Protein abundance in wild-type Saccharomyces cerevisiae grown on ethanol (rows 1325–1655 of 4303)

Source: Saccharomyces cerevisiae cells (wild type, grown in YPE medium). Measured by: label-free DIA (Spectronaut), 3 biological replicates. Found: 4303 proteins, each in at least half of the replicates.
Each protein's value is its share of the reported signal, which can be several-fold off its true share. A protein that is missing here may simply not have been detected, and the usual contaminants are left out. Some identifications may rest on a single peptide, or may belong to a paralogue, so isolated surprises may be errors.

Rank	Symbol	Description	Abundance (ppm)
1325	SEC16	COPII coat assembly protein SEC16	78
1326	RSM7	Small ribosomal subunit protein uS7m	78
1327	RPB7	DNA-directed RNA polymerase II subunit RPB7	78
1328	ENT2	Epsin-2	78
1329	URA10	Orotate phosphoribosyltransferase 2	78
1330	DST1	Transcription elongation factor S-II	78
1331	PHO13	4-nitrophenylphosphatase	77
1332	DNF1	Phospholipid-transporting ATPase DNF1	77
1333	RFA1	Replication factor A protein 1	77
1334	OST1	Dolichyl-diphosphooligosaccharide--protein glycosyltransferase subunit 1	77
1335	TIF4632	Eukaryotic initiation factor 4F subunit p130	77
1336	MPD2	Protein disulfide isomerase MPD2	77
1337	SOL4	6-phosphogluconolactonase 4	77
1338	BNA5	Kynureninase	77
1339	GRX3	Monothiol glutaredoxin-3	77
1340	RAD61	Protein RAD61	77
1341	RSC9	Chromatin structure-remodeling complex subunit RSC9	77
1342	ECM19	Protein ECM19	76
1343	URE2	Transcriptional regulator URE2	76
1344	SAN1	Protein SAN1	76
1345	CRZ1	Transcriptional regulator CRZ1	76
1346	YGR122W	Uncharacterized protein YGR122W	76
1347	CMP2	Serine/threonine-protein phosphatase 2B catalytic subunit A2	76
1348	FMP45	SUR7 family protein FMP45	76
1349	LEC1	PX domain-containing protein LEC1	76
1350	ERG1	Squalene epoxidase ERG1	76
1351	SEC72	Translocation protein SEC72	76
1352	YLR361C-A	Uncharacterized protein YLR361C-A	76
1353	PBR1	Uncharacterized oxidoreductase YNL181W	75
1354	SRP40	Suppressor protein SRP40	75
1355	NUP57	Nucleoporin NUP57	75
1356	PBP4	Protein PBP4	75
1357	PHO85	Cyclin-dependent protein kinase PHO85	75
1358	PLB1	Lysophospholipase 1	75
1359	YKR070W	Mitochondrial hydrolase YKR070W	75
1360	YIL108W	Putative zinc metalloproteinase YIL108W	75
1361	SOL2	6-phosphogluconolactonase-like protein 2	75
1362	ARC19	Actin-related protein 2/3 complex subunit 4	75
1363	TOS1	Probable circularly permuted 1,3-beta-glucanase TOS1	75
1364	MRX12	MIOREX complex component 12	75
1365	NFU1	NifU-like protein, mitochondrial	75
1366	SBH2	Protein transport protein SBH2	75
1367	PAN6	Pantoate--beta-alanine ligase	75
1368	KRE5	Killer toxin-resistance protein 5	74
1369	NMD3	60S ribosomal export protein NMD3	74
1370	FES1	Hsp70 nucleotide exchange factor FES1	74
1371	MEU1	S-methyl-5'-thioadenosine phosphorylase	74
1372	BCH1	Protein BCH1	74
1373	PET191	Mitochondrial protein PET191	74
1374	YIM1	Protein YIM1	74
1375	OPT2	Oligopeptide transporter 2	74
1376	SEC28	Coatomer subunit epsilon	74
1377	LSM1	LSM1-LSM7 complex subunit LSM1	73
1378	ASF1	Histone chaperone ASF1	73
1379	PTC7	Protein phosphatase 2C homolog 7, mitochondrial	73
1380	PMA2	Plasma membrane ATPase 2	73
1381	PMT4	Dolichyl-phosphate-mannose--protein mannosyltransferase 4	73
1382	RPN10	26S proteasome regulatory subunit RPN10	73
1383	TFG1	Transcription initiation factor IIF subunit alpha	73
1384	SBH1	Protein transport protein SBH1	73
1385	MET14	Adenylyl-sulfate kinase	73
1386	YTM1	Ribosome biogenesis protein YTM1	73
1387	CKI1	Choline kinase	73
1388	RFC2	Replication factor C subunit 2	72
1389	ELO1	Fatty acid elongase 1	72
1390	RIO2	Serine/threonine-protein kinase RIO2	72
1391	DUT1	Deoxyuridine 5'-triphosphate nucleotidohydrolase	72
1392	MSS51	Protein MSS51, mitochondrial	72
1393	TPS3	Trehalose synthase complex regulatory subunit TPS3	72
1394	NUP159	Nucleoporin NUP159	72
1395	VPS60	Vacuolar protein-sorting-associated protein 60	72
1396	SDS23	Protein SDS23	72
1397	RRP3	ATP-dependent rRNA helicase RRP3	72
1398	MET12	Methylenetetrahydrofolate reductase 1	72
1399	HSP31	Glutathione-independent glyoxalase HSP31	71
1400	NMT1	Glycylpeptide N-tetradecanoyltransferase	71
1401	VPS27	Vacuolar protein sorting-associated protein 27	71
1402	NOP8	60S ribosome subunit biogenesis protein NOP8	71
1403	ELO3	Fatty acid elongase 3	71
1404	CTA1	Peroxisomal catalase A	71
1405	TIM17	Mitochondrial import inner membrane translocase subunit TIM17	71
1406	LSM12	Protein LSM12	71
1407	CBP4	Assembly factor CBP4	71
1408	AIM7	Protein AIM7	71
1409	NAB3	Nuclear polyadenylated RNA-binding protein 3	71
1410	RNR1	Ribonucleoside-diphosphate reductase large chain 1	71
1411	CIC1	Proteasome-interacting protein CIC1	71
1412	SSQ1	Iron-sulfur cluster biogenesis chaperone, mitochondrial	70
1413	RPE1	Ribulose-phosphate 3-epimerase	70
1414	YAH1	Adrenodoxin homolog, mitochondrial	70
1415	DBP9	ATP-dependent RNA helicase DBP9	70
1416	MRPS8	Small ribosomal subunit protein uS8m	70
1417	BEM1	Bud emergence protein 1	70
1418	LYS4	Homoaconitase, mitochondrial	70
1419	HUA1	Proline-rich protein HUA1	70
1420	YKE2	Prefoldin subunit 6	69
1421	CYC8	General transcriptional corepressor CYC8	69
1422	ARC40	Actin-related protein 2/3 complex subunit 1	69
1423	PAF1	RNA polymerase II-associated protein 1	69
1424	MRP7	Large ribosomal subunit protein bL27m	69
1425	EFM5	Protein-lysine N-methyltransferase EFM5	69
1426	RPB8	DNA-directed RNA polymerases I, II, and III subunit RPABC3	69
1427	DBP10	ATP-dependent RNA helicase DBP10	69
1428	MRP13	Small ribosomal subunit protein mS27	69
1429	UFD2	E4 ubiquitin-protein ligase UFD2	69
1430	MRPL40	Large ribosomal subunit protein uL24m	69
1431	MRPL17	Large ribosomal subunit protein mL46	69
1432	MRN1	RNA-binding protein MRN1	69
1433	CPT1	Cholinephosphotransferase 1	68
1434	ECM4	Glutathione S-transferase omega-like 2	68
1435	CWH41	Mannosyl-oligosaccharide glucosidase	68
1436	LAS17	Proline-rich protein LAS17	68
1437	SIS2	Phosphopantothenoylcysteine decarboxylase subunit SIS2	68
1438	NPA3	GPN-loop GTPase 1	68
1439	ARP7	Actin-related protein 7	68
1440	ERG8	Phosphomevalonate kinase	68
1441	TSR1	Ribosome biogenesis protein TSR1	68
1442	LSM5	LSM complex subunit LSM5	68
1443	HMT1	Protein arginine N-methyltransferase 1	68
1444	RSM23	Small ribosomal subunit protein mS29	68
1445	MRPL1	Large ribosomal subunit protein uL1m	68
1446	HOC1	Putative glycosyltransferase HOC1	67
1447	COX26	Cytochrome c oxidase subunit 26, mitochondrial	67
1448	HAL9	Halotolerance protein 9	67
1449	YPS1	Aspartic proteinase 3	67
1450	OST3	Dolichyl-diphosphooligosaccharide--protein glycosyltransferase subunit 3	67
1451	YPD1	Phosphorelay intermediate protein YPD1	67
1452	YRB2	Ran-specific GTPase-activating protein 2	67
1453	YBL036C	Pyridoxal phosphate homeostasis protein	67
1454	UBP1	Ubiquitin carboxyl-terminal hydrolase 1	67
1455	APL5	AP-3 complex subunit delta	67
1456	POT1	3-ketoacyl-CoA thiolase, peroxisomal	67
1457	BDF1	Bromodomain-containing factor 1	66
1458	DAP1	Damage response protein 1	66
1459	RPA49	DNA-directed RNA polymerase I subunit RPA49	66
1460	GIN4	Serine/threonine-protein kinase GIN4	66
1461	SNF4	5'-AMP-activated protein kinase subunit gamma	66
1462	PXP1	2-hydroxyacyl-CoA lyase	66
1463	GOS1	Golgi SNAP receptor complex member 1	66
1464	NPL4	Nuclear protein localization protein 4	66
1465	LCB2	Serine palmitoyltransferase 2	66
1466	PAC10	Prefoldin subunit 3	66
1467	CHD1	Chromo domain-containing protein 1	66
1468	LCL2	Long chronological lifespan protein 2	66
1469	RTF1	RNA polymerase-associated protein RTF1	66
1470	YJL068C	S-formylglutathione hydrolase	66
1471	COQ11	MIOREX complex component 2	66
1472	ARG7	Arginine biosynthesis bifunctional protein ArgJ, mitochondrial	65
1473	TMA46	Translation machinery-associated protein 46	65
1474	NOP12	Nucleolar protein 12	65
1475	BUR6	Negative cofactor 2 complex subunit alpha	65
1476	YHL018W	Putative pterin-4-alpha-carbinolamine dehydratase	65
1477	ATP11	Protein ATP11, mitochondrial	65
1478	HMG1	3-hydroxy-3-methylglutaryl-coenzyme A reductase 1	65
1479	YGR201C	Putative elongation factor 1 gamma homolog	65
1480	YUR1	Probable mannosyltransferase YUR1	65
1481	GIS1	Transcriptional activator/repressor GIS1	64
1482	PUS4	tRNA pseudouridine synthase 4	64
1483	MHP1	MAP-homologous protein 1	64
1484	RPO26	DNA-directed RNA polymerases I, II, and III subunit RPABC2	64
1485	PYK2	Pyruvate kinase 2	64
1486	MSC6	Meiotic sister-chromatid recombination protein 6, mitochondrial	64
1487	NUP60	Nucleoporin NUP60	64
1488	CSE1	Importin alpha re-exporter	64
1489	VPS13	Intermembrane lipid transfer protein VPS13	64
1490	SEY1	Protein SEY1	64
1491	DUR1,2	Urea amidolyase	64
1492	IMG1	Large ribosomal subunit protein bL19m	64
1493	RFC3	Replication factor C subunit 3	64
1494	SEC65	Signal recognition particle subunit SEC65	64
1495	CDC53	Cell division control protein 53	63
1496	CDC11	Cell division control protein 11	63
1497	NCB2	Negative cofactor 2 complex subunit beta	63
1498	RRP46	Exosome complex component RRP46	63
1499	MXR1	Peptide methionine sulfoxide reductase	63
1500	YHR127W	Uncharacterized protein YHR127W	63
1501	CUE1	Coupling of ubiquitin conjugation to ER degradation protein 1	63
1502	MOT2	General negative regulator of transcription subunit 4	63
1503	PTK2	Serine/threonine-protein kinase PTK2/STK2	63
1504	QRI1	UDP-N-acetylglucosamine pyrophosphorylase	63
1505	KAP104	Importin subunit beta-2	63
1506	LSM7	LSM complex subunit LSM7	63
1507	MRPL35	Large ribosomal subunit protein mL38	63
1508	DPH6	Diphthine--ammonia ligase	63
1509	TES1	Peroxisomal acyl-coenzyme A thioester hydrolase 1	63
1510	ADE8	Phosphoribosylglycinamide formyltransferase	63
1511	REP2	Partitioning protein REP2	63
1512	MDM35	Mitochondrial distribution and morphology protein 35	63
1513	HUB1	Ubiquitin-like modifier HUB1	62
1514	MAK21	Ribosome biogenesis protein MAK21	62
1515	ELP3	Elongator complex protein 3	62
1516	RSM25	Small ribosomal subunit protein mS23	62
1517	TAT1	Valine/tyrosine/tryptophan amino-acid permease 1	62
1518	ISW1	ISWI chromatin-remodeling complex ATPase ISW1	62
1519	FBP26	Fructose-2,6-bisphosphatase	62
1520	DOA1	Protein DOA1	62
1521	MRP1	Small ribosomal subunit protein mS43	62
1522	CBP6	Cytochrome B pre-mRNA-processing protein 6	62
1523	RPA12	DNA-directed RNA polymerase I subunit RPA12	62
1524	ITC1	Imitation switch two complex protein 1	62
1525	PHO8	Repressible alkaline phosphatase	62
1526	EAP1	Protein EAP1	62
1527	ARL1	ADP-ribosylation factor-like protein 1	62
1528	FET3	Iron transport multicopper oxidase FET3	62
1529	TSA2	Peroxiredoxin TSA2	62
1530	HEM4	Uroporphyrinogen-III synthase	62
1531	APL4	AP-1 complex subunit gamma-1	61
1532	TAE1	Alpha N-terminal protein methyltransferase 1	61
1533	AKR1	Palmitoyltransferase AKR1	61
1534	END3	Actin cytoskeleton-regulatory complex protein END3	61
1535	PPX1	Polyphosphatase	61
1536	ROT2	Glucosidase 2 subunit alpha	61
1537	EMC2	ER membrane protein complex subunit 2	61
1538	PRM15	Phosphoribomutase	61
1539	YHR097C	Uncharacterized protein YHR097C	61
1540	FAA3	Long-chain-fatty-acid--CoA ligase 3	61
1541	MRPS5	Small ribosomal subunit protein uS5m	61
1542	TUB3	Tubulin alpha-3 chain	60
1543	YPT6	GTP-binding protein YPT6	60
1544	AFG3	Mitochondrial inner membrane m-AAA protease component YTA10	60
1545	CWC22	Pre-mRNA-splicing factor CWC22	60
1546	MRPL33	Large ribosomal subunit protein uL30m	60
1547	TOA2	Transcription initiation factor IIA subunit 2	60
1548	YLR257W	Uncharacterized protein YLR257W	60
1549	LCB1	Serine palmitoyltransferase 1	60
1550	KSP1	Serine/threonine-protein kinase KSP1	60
1551	GRX7	Monothiol glutaredoxin-7	60
1552	CTT1	Catalase T	60
1553	SDA1	Protein SDA1	60
1554	NPL6	Chromatin structure-remodeling complex subunit RSC7	60
1555	CHA1	Catabolic L-serine/threonine dehydratase	60
1556	GGA1	ADP-ribosylation factor-binding protein GGA1	59
1557	BUG1	Binder of USO1 and GRH1 protein 1	59
1558	CBP3	Protein CBP3, mitochondrial	59
1559	TRM112	Multifunctional methyltransferase subunit TRM112	59
1560	MRPL49	Large ribosomal subunit protein bL21m	59
1561	MRPL24	Large ribosomal subunit protein bL28m	59
1562	PRS4	Ribose-phosphate pyrophosphokinase 4	59
1563	UTR2	Congo red hypersensitive protein 2	59
1564	SUB1	RNA polymerase II transcriptional coactivator SUB1	59
1565	HBN1	Putative nitroreductase HBN1	59
1566	VMR1	ABC transporter ATP-binding protein/permease VMR1	59
1567	DPP1	Diacylglycerol pyrophosphate phosphatase 1	59
1568	MCA1	Metacaspase-1	59
1569	DIS3	Exosome complex exonuclease DIS3	59
1570	YCH1	CDC25-like phosphatase YCH1	59
1571	UTP15	U3 small nucleolar RNA-associated protein 15	59
1572	UTP10	U3 small nucleolar RNA-associated protein 10	59
1573	HER1	HMG2-induced ER-remodeling protein 1	59
1574	OSH6	Oxysterol-binding protein homolog 6	59
1575	YOR289W	Uncharacterized protein YOR289W	59
1576	HEM13	Oxygen-dependent coproporphyrinogen-III oxidase	59
1577	ERP4	Protein ERP4	59
1578	IES3	Ino eighty subunit 3	59
1579	GDA1	Guanosine-diphosphatase	58
1580	UTP8	U3 small nucleolar RNA-associated protein 8	58
1581	NOP6	Nucleolar protein 6	58
1582	YDL199C	Putative metabolite transport protein YDL199C	58
1583	TY1B-BL	Transposon Ty1-BL Gag-Pol polyprotein	58
1584	NOP53	Ribosome biogenesis protein NOP53	58
1585	PHM7	Phosphate metabolism protein 7	58
1586	OPI3	Phosphatidyl-N-methylethanolamine N-methyltransferase	58
1587	PSG1	PMA1 stabilization in the Golgi protein 1	58
1588	KRR1	KRR1 small subunit processome component	58
1589	SGN1	RNA-binding protein SGN1	58
1590	UBP14	Ubiquitin carboxyl-terminal hydrolase 14	58
1591	YER079W	Uncharacterized protein YER079W	58
1592	CEG1	mRNA-capping enzyme subunit alpha	58
1593	VAC14	Vacuole morphology and inheritance protein 14	58
1594	UTR4	Enolase-phosphatase E1	58
1595	SEM1	26S proteasome complex subunit SEM1	58
1596	CSL4	Exosome complex component CSL4	58
1597	HRB1	Serine/arginine (SR)-type shuttling mRNA binding protein HRB1	58
1598	PPA2	Inorganic pyrophosphatase, mitochondrial	57
1599	PEP8	Carboxypeptidase Y-deficient protein 8	57
1600	MHO1	MEMO1 family protein MHO1	57
1601	RCK2	Serine/threonine-protein kinase RCK2	57
1602	LEM3	Phospholipid-transporting ATPase accessory subunit LEM3	57
1603	TOP2	DNA topoisomerase 2	57
1604	ARP9	Actin-like protein ARP9	57
1605	STU2	Protein STU2	57
1606	MNN2	Alpha-1,2-mannosyltransferase MNN2	57
1607	LSM4	LSM complex subunit LSM4	57
1608	MTR4	ATP-dependent RNA helicase DOB1	57
1609	RFA3	Replication factor A protein 3	57
1610	RRP43	Exosome complex component RRP43	57
1611	NSA1	Ribosome biogenesis protein NSA1	57
1612	NOC2	Nucleolar complex protein 2	57
1613	HGH1	Protein HGH1	57
1614	GCD1	Translation initiation factor eIF2B subunit gamma	57
1615	GLO1	Glyoxalase I	57
1616	SKI2	Antiviral helicase SKI2	56
1617	BOS1	Protein transport protein BOS1	56
1618	YOL098C	Uncharacterized protein YOL098C	56
1619	SEG1	Eisosome protein SEG1	56
1620	RRP9	Ribosomal RNA-processing protein 9	56
1621	RSC3	Chromatin structure-remodeling complex protein RSC3	56
1622	CIR2	Probable electron transfer flavoprotein-ubiquinone oxidoreductase, mitochondrial	56
1623	SFL1	Flocculation suppression protein	56
1624	NUP116	Nucleoporin NUP116/NSP116	56
1625	SEC12	Guanine nucleotide-exchange factor SEC12	56
1626	LSB1	LAS seventeen-binding protein 1	56
1627	MIC12	MICOS complex subunit MIC12	56
1628	YJR142W	Uncharacterized protein YJR142W	56
1629	YFR006W	Uncharacterized peptidase YFR006W	56
1630	XKS1	Xylulose kinase	56
1631	FDC1	Ferulic acid decarboxylase 1	56
1632	VCX1	Vacuolar calcium ion transporter	56
1633	ENT1	Epsin-1	55
1634	YTA12	Mitochondrial inner membrane m-AAA protease component YTA12	55
1635	RBD2	Rhomboid-type serine protease 2	55
1636	HSF1	Heat shock transcription factor	55
1637	GCN3	Translation initiation factor eIF2B subunit alpha	55
1638	NUP145	Nucleoporin NUP145	55
1639	MYO3	Myosin-3	55
1640	DTD1	D-aminoacyl-tRNA deacylase	55
1641	MDM36	Mitochondrial distribution and morphology protein 36	55
1642	ERV46	ER-derived vesicles protein ERV46	55
1643	MRS6	Rab proteins geranylgeranyltransferase component A	55
1644	MNS1	Endoplasmic reticulum mannosyl-oligosaccharide 1,2-alpha-mannosidase	55
1645	DAP2	Dipeptidyl aminopeptidase B	55
1646	KIN2	Serine/threonine-protein kinase KIN2	55
1647	LCP5	U3 small nucleolar ribonucleoprotein protein LCP5	54
1648	NMA111	Pro-apoptotic serine protease NMA111	54
1649	NUP157	Nucleoporin NUP157	54
1650	COY1	Protein CASP	54
1651	UBC8	Ubiquitin-conjugating enzyme E2-24 kDa	54
1652	ELP2	Elongator complex protein 2	54
1653	RFA2	Replication factor A protein 2	54
1654	POM33	Pore membrane protein of 33 kDa	54
1655	MAP2	Methionine aminopeptidase 2	54